Title: TG 16:0_37:4

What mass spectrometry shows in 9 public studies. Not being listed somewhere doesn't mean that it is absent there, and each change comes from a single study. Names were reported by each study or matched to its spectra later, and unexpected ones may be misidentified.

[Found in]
- blood plasma (Homo sapiens) [3 studies]
- blood serum (Homo sapiens) [1 study]
- umbilical cord blood plasma (Homo sapiens) [1 study]
- MCF-7 cells (Homo sapiens) [1 study]
- T-47D cells (Homo sapiens) [1 study]
- A549 cells (Homo sapiens) [1 study]
- bone marrow-derived macrophages (Mus musculus) [1 study]
- liver (Mus musculus) [1 study]

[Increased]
- bone marrow-derived macrophages from male C57BL/6J mice; acetylated LDL preload vs untreated: 15× (n=4)
- bone marrow-derived macrophages from male C57BL/6J mice; TLR3 ligand (48 h) vs untreated: 21× (n=4)
- bone marrow-derived macrophages from male C57BL/6J mice; TLR4 ligand (48 h) vs untreated: 17× (n=4)
- bone marrow-derived macrophages from male C57BL/6J mice; TLR7 ligand (48 h) vs untreated: 2× (n=4); this study has 4 more such comparisons
- bone marrow-derived macrophages differentiated in culture from C57BL/6J mice; TLR3 ligand (24 h) vs untreated: 5.2× (n=4)
- bone marrow-derived macrophages differentiated in culture from C57BL/6J mice; TLR4 ligand (24 h) vs untreated: 2.6× (n=4)
- bone marrow-derived macrophages differentiated in culture from C57BL/6J mice; TLR2 ligand (48 h) vs untreated: 1.7× (n=4)
- bone marrow-derived macrophages differentiated in culture from C57BL/6J mice; TLR3 ligand (48 h) vs untreated: 28× (n=4); this study has 3 more such comparisons
- bone marrow-derived macrophages from C57BL/6J mice, wild-type; TLR4 ligand vs untreated: quantified only in TLR4 (n=4)
- bone marrow-derived macrophages from C57BL/6J mice, IFNAR knockout; interferon-gamma vs untreated, in IFNAR knockout cells: 1.8× (n=4)
- bone marrow-derived macrophages from C57BL/6J mice, IFNAR knockout; TLR3 ligand vs untreated, in IFNAR knockout cells: 1.5× (n=4)
- bone marrow-derived macrophages from C57BL/6J mice, IFNAR knockout; TLR4 ligand plus interferon-gamma vs untreated, in IFNAR knockout cells: 7.1× (n=4)
- human MCF-7 breast cancer cells; giredestrant (1 nM, 7 days) vs DMSO: 1.9× (n=4)
- human MCF-7 breast cancer cells; giredestrant plus palbociclib (7 days) vs DMSO: 4.1× (n=4)
- human T-47D breast cancer cells; giredestrant (1 nM, 7 days) vs DMSO: 1.6× (n=4)
- human T-47D breast cancer cells; palbociclib (200 nM, 7 days) vs DMSO: 1.7× (n=4)
- human T-47D breast cancer cells; giredestrant plus palbociclib (7 days) vs DMSO: 2× (n=4)